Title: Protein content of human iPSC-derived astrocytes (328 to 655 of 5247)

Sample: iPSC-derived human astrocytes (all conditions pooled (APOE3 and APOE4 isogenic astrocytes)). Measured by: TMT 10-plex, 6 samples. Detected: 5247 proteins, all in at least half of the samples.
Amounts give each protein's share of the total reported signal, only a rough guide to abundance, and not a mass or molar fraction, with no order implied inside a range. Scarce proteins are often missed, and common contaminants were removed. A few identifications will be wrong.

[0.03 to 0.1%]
ACAA1 (3-ketoacyl-CoA thiolase, peroxisomal) [P09110]
ACAD9 (Complex I assembly factor ACAD9, mitochondrial) [Q9H845]
ACADM (Medium-chain specific acyl-CoA dehydrogenase, mitochondrial) [P11310]
ACOT13 (Acyl-coenzyme A thioesterase 13) [Q9NPJ3]
ACOT9 (Acyl-coenzyme A thioesterase 9, mitochondrial) [Q9Y305]
ACOX1 (Peroxisomal acyl-coenzyme A oxidase 1) [Q15067]
ADAR (Double-stranded RNA-specific adenosine deaminase) [P55265]
ADH5 (Alcohol dehydrogenase class-3) [P11766]
AFG3L2 (Mitochondrial inner membrane m-AAA protease component AFG3L2) [Q9Y4W6]
AGK (Acylglycerol kinase, mitochondrial) [Q53H12]
AGRN (Agrin) [O00468]
AK3 (GTP:AMP phosphotransferase AK3, mitochondrial) [Q9UIJ7]
ALDH18A1 (Delta-1-pyrroline-5-carboxylate synthase) [P54886]
AP2A2 (AP-2 complex subunit alpha-2) [O94973]
APMAP (Adipocyte plasma membrane-associated protein) [Q9HDC9]
ARF4 (ADP-ribosylation factor 4) [P18085]
ARL6IP1 (ADP-ribosylation factor-like protein 6-interacting protein 1) [Q15041]
ARL6IP5 (PRA1 family protein 3) [O75915]
ARL8A (ADP-ribosylation factor-like protein 8A) [Q96BM9]
ATAD3A (ATPase family AAA domain-containing protein 3A) [Q9NVI7]
ATP13A1 (Endoplasmic reticulum transmembrane helix translocase) [Q9HD20]
ATP6V1A (V-type proton ATPase catalytic subunit A) [P38606]
BCL2L13 (Bcl-2-like protein 13) [Q9BXK5]
BSG (Basigin) [P35613]
CADM1 (Cell adhesion molecule 1) [Q9BY67]
CALM3/CALM2/CALM1 (Calmodulin-3) [P0DP25]
CAND1 (Cullin-associated NEDD8-dissociated protein 1) [Q86VP6]
CAP1 (Adenylyl cyclase-associated protein 1) [Q01518]
CAPZA1 (F-actin-capping protein subunit alpha-1) [P52907]
CAPZB (F-actin-capping protein subunit beta) [P47756]
CAVIN1 (Caveolae-associated protein 1) [Q6NZI2]
CCAR2 (Cell cycle and apoptosis regulator protein 2) [Q8N163]
CD9 (CD9 antigen) [P21926]
CD99 (CD99 antigen) [P14209]
CISD1 (CDGSH iron-sulfur domain-containing protein 1) [Q9NZ45]
CKAP5 (Cytoskeleton-associated protein 5) [Q14008]
CLIC1 (Chloride intracellular channel protein 1) [O00299]
COL18A1 (Collagen alpha-1(XVIII) chain) [P39060]
COX5B (Cytochrome c oxidase subunit 5B, mitochondrial) [P10606]
CPNE3 (Copine-3) [O75131]
CRAT (Carnitine O-acetyltransferase) [P43155]
CRYAB (Alpha-crystallin B chain) [P02511]
CTNNA2 (Catenin alpha-2) [P26232]
CYB5R1 (NADH-cytochrome b5 reductase 1) [Q9UHQ9]
DARS1 (Aspartate--tRNA ligase, cytoplasmic) [P14868]
DBN1 (Drebrin) [Q16643]
DCLK1 (Serine/threonine-protein kinase DCLK1) [O15075]
DCTN1 (Dynactin subunit 1) [Q14203]
DDAH1 (N(G),N(G)-dimethylarginine dimethylaminohydrolase 1) [O94760]
DDB1 (DNA damage-binding protein 1) [Q16531]
DDX1 (ATP-dependent RNA helicase DDX1) [Q92499]
DES (Desmin) [P17661]
DHX15 (ATP-dependent RNA helicase DHX15) [O43143]
DIABLO (Diablo IAP-binding mitochondrial protein) [Q9NR28]
DNAJB11 (DnaJ homolog subfamily B member 11) [Q9UBS4]
DNM2 (Dynamin-2) [P50570]
DSTN (Destrin) [P60981]
ECI2 (Enoyl-CoA delta isomerase 2) [O75521]
EEF1G (Elongation factor 1-gamma) [P26641]
EFTUD2 (116 kDa U5 small nuclear ribonucleoprotein component) [Q15029]
EHD1 (EH domain-containing protein 1) [Q9H4M9]
EIF2AK2 (Interferon-induced, double-stranded RNA-activated protein kinase) [P19525]
EIF4A1 (Eukaryotic initiation factor 4A-I) [P60842]
EIF4G1 (Eukaryotic translation initiation factor 4 gamma 1) [Q04637]
ENDOD1 (Endonuclease domain-containing 1 protein) [O94919]
EPB41L3 (Band 4.1-like protein 3) [Q9Y2J2]
EPRS1 (Bifunctional glutamate/proline--tRNA ligase) [P07814]
ESYT1 (Extended synaptotagmin-1) [Q9BSJ8]
FABP7 (Fatty acid-binding protein, brain) [O15540]
FAHD1 (Oxaloacetate tautomerase FAHD1, mitochondrial) [Q6P587]
FAHD2A/FAHD2B (Oxaloacetate tautomerase FAHD2A, mitochondrial) [Q96GK7]
FBL (rRNA 2'-O-methyltransferase fibrillarin) [P22087]
FKBP2 (Peptidyl-prolyl cis-trans isomerase FKBP2) [P26885]
FLOT1 (Flotillin-1) [O75955]
FLOT2 (Flotillin-2) [Q14254]
FUS (RNA-binding protein FUS) [P35637]
GAA (Lysosomal alpha-glucosidase) [P10253]
GBA1 (Lysosomal acid glucosylceramidase) [P04062]
GDI2 (Rab GDP dissociation inhibitor beta) [P50395]
GGH (Gamma-glutamyl hydrolase) [Q92820]
GLB1 (Beta-galactosidase) [P16278]
GLIPR2 (Golgi-associated plant pathogenesis-related protein 1) [Q9H4G4]
GM2A (Ganglioside GM2 activator) [P17900]
GNAS (Guanine nucleotide-binding protein G(s) subunit alpha isoforms short) [P63092]
GNS (N-acetylglucosamine-6-sulfatase) [P15586]
GOLGB1 (Golgin subfamily B member 1) [Q14789]
GPD2 (Glycerol-3-phosphate dehydrogenase, mitochondrial) [P43304]
GPM6A (Neuronal membrane glycoprotein M6-a) [P51674]
GRHPR (Glyoxylate reductase/hydroxypyruvate reductase) [Q9UBQ7]
GRPEL1 (GrpE protein homolog 1, mitochondrial) [Q9HAV7]
GSN (Gelsolin) [P06396]
GSTK1 (Glutathione S-transferase kappa 1) [Q9Y2Q3]
GSTP1 (Glutathione S-transferase P) [P09211]
GTF2I (General transcription factor II-I) [P78347]
H2AX/H2AC1 (Histone H2AX) [P16104]
HACD3 (Very-long-chain (3R)-3-hydroxyacyl-CoA dehydratase 3) [Q9P035]
HIBCH (3-hydroxyisobutyryl-CoA hydrolase, mitochondrial) [Q6NVY1]
HLA-A (HLA class I histocompatibility antigen, A alpha chain) [P04439]
HMGCL (Hydroxymethylglutaryl-CoA lyase, mitochondrial) [P35914]
HNRNPAB (Heterogeneous nuclear ribonucleoprotein A/B) [Q99729]
HNRNPDL (Heterogeneous nuclear ribonucleoprotein D-like) [O14979]
HNRNPH3 (Heterogeneous nuclear ribonucleoprotein H3) [P31942]
HNRNPL (Heterogeneous nuclear ribonucleoprotein L) [P14866]
HP1BP3 (Heterochromatin protein 1-binding protein 3) [Q5SSJ5]
IFI16 (Gamma-interferon-inducible protein 16) [Q16666]
IGF2BP3 (Insulin-like growth factor 2 mRNA-binding protein 3) [O00425]
IGF2R (Cation-independent mannose-6-phosphate receptor) [P11717]
IPO5 (Importin-5) [O00410]
ITGB4 (Integrin beta-4) [P16144]
ITGB5 (Integrin beta-5) [P18084]
ITPR2 (Inositol 1,4,5-trisphosphate-gated calcium channel ITPR2) [Q14571]
KHDRBS1 (KH domain-containing, RNA-binding, signal transduction-associated protein 1) [Q07666]
KIF5B (Kinesin-1 heavy chain) [P33176]
KPNB1 (Importin subunit beta-1) [Q14974]
LAMA1 (Laminin subunit alpha-1) [P25391]
LAMP1 (Lysosome-associated membrane glycoprotein 1) [P11279]
LDHB (L-lactate dehydrogenase B chain) [P07195]
LIMA1 (LIM domain and actin-binding protein 1) [Q9UHB6]
MACROH2A2 (Core histone macro-H2A.2) [Q9P0M6]
MANF (Mesencephalic astrocyte-derived neurotrophic factor) [P55145]
MAPK1 (Mitogen-activated protein kinase 1) [P28482]
MCCC2 (Methylcrotonoyl-CoA carboxylase beta chain, mitochondrial) [Q9HCC0]
MGST1 (Microsomal glutathione S-transferase 1) [P10620]
MLEC (Malectin) [Q14165]
MRC2 (C-type mannose receptor 2) [Q9UBG0]
MRPL11 (Large ribosomal subunit protein uL11m) [Q9Y3B7]
MTDH (Protein LYRIC) [Q86UE4]
MTX2 (Metaxin-2) [O75431]
MX1 (Interferon-induced GTP-binding protein Mx1) [P20591]
MXRA7 (Matrix-remodeling-associated protein 7) [P84157]
MYDGF (Myeloid-derived growth factor) [Q969H8]
MYEF2 (Myelin expression factor 2) [Q9P2K5]
NHERF1 (Na(+)/H(+) exchange regulatory cofactor NHE-RF1) [O14745]
NIPSNAP2 (Protein NipSnap homolog 2) [O75323]
NME2 (Nucleoside diphosphate kinase B) [P22392]
NOMO1 (BOS complex subunit NOMO1) [Q15155]
NOP56 (Nucleolar protein 56) [O00567]
NOP58 (Nucleolar protein 58) [Q9Y2X3]
NPEPPS (Puromycin-sensitive aminopeptidase) [P55786]
NSDHL (Sterol-4-alpha-carboxylate 3-dehydrogenase, decarboxylating) [Q15738]
NT5E (5'-nucleotidase) [P21589]
NUCB1 (Nucleobindin-1) [Q02818]
OXCT1 (Succinyl-CoA:3-ketoacid coenzyme A transferase 1, mitochondrial) [P55809]
PABPC1/PABPC3 (Polyadenylate-binding protein 1) [P11940]
PALLD (Palladin) [Q8WX93]
PBXIP1 (Pre-B-cell leukemia transcription factor-interacting protein 1) [Q96AQ6]
PC (Pyruvate carboxylase, mitochondrial) [P11498]
PCBP2 (Poly(rC)-binding protein 2) [Q15366]
PCYOX1 (Prenylcysteine oxidase 1) [Q9UHG3]
PDLIM1 (PDZ and LIM domain protein 1) [O00151]
PFN2 (Profilin-2) [P35080]
PGK1 (Phosphoglycerate kinase 1) [P00558]
PITRM1 (Presequence protease, mitochondrial) [Q5JRX3]
PLBD2 (Putative phospholipase B-like 2) [Q8NHP8]
PLOD1 (Procollagen-lysine,2-oxoglutarate 5-dioxygenase 1) [Q02809]
PLS3 (Plastin-3) [P13797]
PON2 (Serum paraoxonase/arylesterase 2) [Q15165]
POR (NADPH--cytochrome P450 reductase) [P16435]
PPA2 (Inorganic pyrophosphatase 2, mitochondrial) [Q9H2U2]
PPP2R1A (Serine/threonine-protein phosphatase 2A 65 kDa regulatory subunit A alpha isoform) [P30153]
PRCP (Lysosomal Pro-X carboxypeptidase) [P42785]
PRDX4 (Peroxiredoxin-4) [Q13162]
PRMT1 (Protein arginine N-methyltransferase 1) [Q99873]
PRPF19 (Pre-mRNA-processing factor 19) [Q9UMS4]
PRPF8 (Pre-mRNA-processing-splicing factor 8) [Q6P2Q9]
PSMA1 (Proteasome subunit alpha type-1) [P25786]
PSMD1 (26S proteasome non-ATPase regulatory subunit 1) [Q99460]
PSMD2 (26S proteasome non-ATPase regulatory subunit 2) [Q13200]
PSMD4 (26S proteasome non-ATPase regulatory subunit 4) [P55036]
PSPC1 (Paraspeckle component 1) [Q8WXF1]
PTK7 (Inactive tyrosine-protein kinase 7) [Q13308]
PYGB (Glycogen phosphorylase, brain form) [P11216]
RAB10 (Ras-related protein Rab-10) [P61026]
RAB11B (Ras-related protein Rab-11B) [Q15907]
RAB14 (Ras-related protein Rab-14) [P61106]
RAB2A (Ras-related protein Rab-2A) [P61019]
RAB6A (Ras-related protein Rab-6A) [P20340]
RAC1/RAC3 (Ras-related C3 botulinum toxin substrate 1) [P63000]
RALY (RNA-binding protein Raly) [Q9UKM9]
RANBP2 (E3 SUMO-protein ligase RanBP2) [P49792]
RAP1B/RAP1BL (Ras-related protein Rap-1b) [P61224]
RARS1 (Arginine--tRNA ligase, cytoplasmic) [P54136]
RBP1 (Retinol-binding protein 1) [P09455]
RCN2 (Reticulocalbin-2) [Q14257]
RFTN1 (Raftlin) [Q14699]
RPL11 (Large ribosomal subunit protein uL5) [P62913]
RPL12 (Large ribosomal subunit protein uL11) [P30050]
RPL13A (Large ribosomal subunit protein uL13) [P40429]
RPL15 (Large ribosomal subunit protein eL15) [P61313]
RPL18A (Large ribosomal subunit protein eL20) [Q02543]
RPL23 (Large ribosomal subunit protein uL14) [P62829]
RPL24 (Large ribosomal subunit protein eL24) [P83731]
RPL3 (Large ribosomal subunit protein uL3) [P39023]
RPL35A (Large ribosomal subunit protein eL33) [P18077]
RPL5 (Large ribosomal subunit protein uL18) [P46777]
RPL6 (Large ribosomal subunit protein eL6) [Q02878]
RPL7 (Large ribosomal subunit protein uL30) [P18124]
RPLP1 (Large ribosomal subunit protein P1) [P05386]
RPLP2 (Large ribosomal subunit protein P2) [P05387]
RPS10 (Small ribosomal subunit protein eS10) [P46783]
RPS19 (Small ribosomal subunit protein eS19) [P39019]
RPS23 (Small ribosomal subunit protein uS12) [P62266]
RPS3A (Small ribosomal subunit protein eS1) [P61247]
RPS4X (Small ribosomal subunit protein eS4, X isoform) [P62701]
RPS7 (Small ribosomal subunit protein eS7) [P62081]
RPS9 (Small ribosomal subunit protein uS4) [P46781]
RTCB (RNA-splicing ligase RtcB homolog) [Q9Y3I0]
RTRAF (RNA transcription, translation and transport factor protein) [Q9Y224]
RUVBL1 (RuvB-like 1) [Q9Y265]
S100A11 (Protein S100-A11) [P31949]
SAFB (Scaffold attachment factor B1) [Q15424]
SAMM50 (Sorting and assembly machinery component 50 homolog) [Q9Y512]
SCARB2 (Lysosome membrane protein 2) [Q14108]
SCRIB (Protein scribble homolog) [Q14160]
SDF4 (45 kDa calcium-binding protein) [Q9BRK5]
SEC22B (Vesicle-trafficking protein SEC22b) [O75396]
SEPTIN11 (Septin-11) [Q9NVA2]
SEPTIN2 (Septin-2) [Q15019]
SERBP1 (SERPINE1 mRNA-binding protein 1) [Q8NC51]
SF3A1 (Splicing factor 3A subunit 1) [Q15459]
SF3B1 (Splicing factor 3B subunit 1) [O75533]
SF3B2 (Splicing factor 3B subunit 2) [Q13435]
SF3B3 (Splicing factor 3B subunit 3) [Q15393]
SFXN1 (Sideroflexin-1) [Q9H9B4]
SLC25A1 (Tricarboxylate transport protein, mitochondrial) [P53007]
SLC25A11 (Mitochondrial 2-oxoglutarate/malate carrier protein) [Q02978]
SLC25A13 (Electrogenic aspartate/glutamate antiporter SLC25A13, mitochondrial) [Q9UJS0]
SLC25A4 (ADP/ATP translocase 1) [P12235]
SLC25A5 (ADP/ATP translocase 2) [P05141]
SLC3A2 (Amino acid transporter heavy chain SLC3A2) [P08195]
SLIRP (SRA stem-loop-interacting RNA-binding protein, mitochondrial) [Q9GZT3]
SMARCC2 (SWI/SNF complex subunit SMARCC2) [Q8TAQ2]
SMC1A (Structural maintenance of chromosomes protein 1A) [Q14683]
SSBP1 (Single-stranded DNA-binding protein, mitochondrial) [Q04837]
STAT1 (Signal transducer and activator of transcription 1-alpha/beta) [P42224]
STIP1 (Stress-induced-phosphoprotein 1) [P31948]
STOML2 (Stomatin-like protein 2, mitochondrial) [Q9UJZ1]
SUCLG2 (Succinate--CoA ligase [GDP-forming] subunit beta, mitochondrial) [Q96I99]
SUMO2 (Small ubiquitin-related modifier 2) [P61956]
TAGLN (Transgelin) [Q01995]
TAP2 (Antigen peptide transporter 2) [Q03519]
TFRC (Transferrin receptor protein 1) [P02786]
TIMM44 (Mitochondrial import inner membrane translocase subunit TIM44) [O43615]
TMED10 (Transmembrane emp24 domain-containing protein 10) [P49755]
TMED2 (Transmembrane emp24 domain-containing protein 2) [Q15363]
TMOD3 (Tropomodulin-3) [Q9NYL9]
TMX3 (Protein disulfide-isomerase TMX3) [Q96JJ7]
TOMM40 (Mitochondrial import receptor subunit TOM40 homolog) [O96008]
TOP2B (DNA topoisomerase 2-beta) [Q02880]
TPP1 (Tripeptidyl-peptidase 1) [O14773]
TXN2 (Thioredoxin, mitochondrial) [Q99757]
TXNDC5 (Thioredoxin domain-containing protein 5) [Q8NBS9]
UFL1 (E3 UFM1-protein ligase 1) [O94874]
UQCRFS1/UQCRFS1P1 (Cytochrome b-c1 complex subunit Rieske, mitochondrial) [P47985]
UTRN (Utrophin) [P46939]
VAPB (Vesicle-associated membrane protein-associated protein B/C) [O95292]
VAT1 (Synaptic vesicle membrane protein VAT-1 homolog) [Q99536]
VDAC3 (Non-selective voltage-gated ion channel VDAC3) [Q9Y277]

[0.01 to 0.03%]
AASS (Alpha-aminoadipic semialdehyde synthase, mitochondrial) [Q9UDR5]
ABCD3 (ATP-binding cassette sub-family D member 3) [P28288]
ACSL4 (Long-chain-fatty-acid--CoA ligase 4) [O60488]
ACSS3 (Acyl-CoA synthetase short-chain family member 3, mitochondrial) [Q9H6R3]
ACTR3 (Actin-related protein 3) [P61158]
ADD1 (Alpha-adducin) [P35611]
ATL3 (Atlastin-3) [Q6DD88]
ATP5F1D (ATP synthase F(1) complex subunit delta, mitochondrial) [P30049]
ATP5ME (ATP synthase F(0) complex subunit e, mitochondrial) [P56385]
BCLAF1 (Bcl-2-associated transcription factor 1) [Q9NYF8]
CHID1 (Chitinase domain-containing protein 1) [Q9BWS9]
COPA (Coatomer subunit alpha) [P53621]
COX4I1 (Cytochrome c oxidase subunit 4 isoform 1, mitochondrial) [P13073]
CP (Ceruloplasmin) [P00450]
CTTN (Src substrate cortactin) [Q14247]
CYC1 (Cytochrome c1, heme protein, mitochondrial) [P08574]
DDX3X/DDX3Y (ATP-dependent RNA helicase DDX3X) [O00571]
ECI1 (Enoyl-CoA delta isomerase 1, mitochondrial) [P42126]
EIF4A3 (Eukaryotic initiation factor 4A-III) [P38919]
EIF4G2 (Eukaryotic translation initiation factor 4 gamma 2) [P78344]
ERAP1 (Endoplasmic reticulum aminopeptidase 1) [Q9NZ08]
ERO1A (ERO1-like protein alpha) [Q96HE7]
ERP44 (Endoplasmic reticulum resident protein 44) [Q9BS26]
FKBP9 (Peptidyl-prolyl cis-trans isomerase FKBP9) [O95302]
GLDC (Glycine dehydrogenase (decarboxylating), mitochondrial) [P23378]
GNA11 (Guanine nucleotide-binding protein subunit alpha-11) [P29992]
GPM6B (Neuronal membrane glycoprotein M6-b) [Q13491]
HNRNPH2 (Heterogeneous nuclear ribonucleoprotein H2) [P55795]
HSPG2 (Basement membrane-specific heparan sulfate proteoglycan core protein) [P98160]
ITGA3 (Integrin alpha-3) [P26006]
LRPAP1 (Alpha-2-macroglobulin receptor-associated protein) [P30533]
LSS (Lanosterol synthase) [P48449]
MAP2 (Microtubule-associated protein 2) [P11137]
MOGS (Mannosyl-oligosaccharide glucosidase) [Q13724]
MRPL12 (Large ribosomal subunit protein bL12m) [P52815]
MYO1C (Unconventional myosin-Ic) [O00159]
NAXE (NAD(P)H-hydrate epimerase) [Q8NCW5]
NDUFS1 (NADH-ubiquinone oxidoreductase 75 kDa subunit, mitochondrial) [P28331]
NEFM (Neurofilament medium polypeptide) [P07197]
NUCB2 (Nucleobindin-2) [P80303]
NUP205 (Nuclear pore complex protein Nup205) [Q92621]
PGRMC2 (Membrane-associated progesterone receptor component 2) [O15173]
PLXNB2 (Plexin-B2) [O15031]
PML (Protein PML) [P29590]
PMPCA (Mitochondrial-processing peptidase subunit alpha) [Q10713]
PSMC2 (26S proteasome regulatory subunit 7) [P35998]
PSMC3 (26S proteasome regulatory subunit 6A) [P17980]
PSMC5 (26S proteasome regulatory subunit 8) [P62195]
PSMD13 (26S proteasome non-ATPase regulatory subunit 13) [Q9UNM6]
REEP5 (Receptor expression-enhancing protein 5) [Q00765]
RPL27A (Large ribosomal subunit protein uL15) [P46776]
RPL28 (Large ribosomal subunit protein eL28) [P46779]
RPL8 (Large ribosomal subunit protein uL2) [P62917]
RPS6 (Small ribosomal subunit protein eS6) [P62753]
RPSA (Small ribosomal subunit protein uS2) [P08865]
RUVBL2 (RuvB-like 2) [Q9Y230]
SCCPDH (Saccharopine dehydrogenase-like oxidoreductase) [Q8NBX0]
SEPTIN9 (Septin-9) [Q9UHD8]
SLC25A22 (Mitochondrial glutamate carrier 1) [Q9H936]
SRPRA (Signal recognition particle receptor subunit alpha) [P08240]
SRPRB (Signal recognition particle receptor subunit beta) [Q9Y5M8]
SSB (Lupus La protein) [P05455]
SUPT16H (FACT complex subunit SPT16) [Q9Y5B9]
TCOF1 (Treacle protein) [Q13428]
TMEM43 (Transmembrane protein 43) [Q9BTV4]
TOP1 (DNA topoisomerase 1) [P11387]
U2AF2 (Splicing factor U2AF 65 kDa subunit) [P26368]
UCHL1 (Ubiquitin carboxyl-terminal hydrolase isozyme L1) [P09936]
USP5 (Ubiquitin carboxyl-terminal hydrolase 5) [P45974]
YBX1 (Y-box-binding protein 1) [P67809]